**Gallus gallus LAMA5 (Laminin subunit alpha 5)**

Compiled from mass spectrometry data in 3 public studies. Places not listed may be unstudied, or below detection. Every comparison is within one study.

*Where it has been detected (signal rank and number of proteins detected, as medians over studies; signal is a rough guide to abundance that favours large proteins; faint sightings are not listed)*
- bursa of Fabricius (Gallus gallus with Reticuloendotheliosis virus) [no. 200 of 5600 (1 study)]
- liver [no. 1600 of 5300 (1 study)]

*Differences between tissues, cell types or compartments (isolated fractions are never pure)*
- migrasomes (collagen) vs cell body — Gallus gallus embryo cells — 1.7-fold higher (n=3)
- migrasomes (trypsin) vs cell body — Gallus gallus embryo cells — 1.7-fold higher (n=2)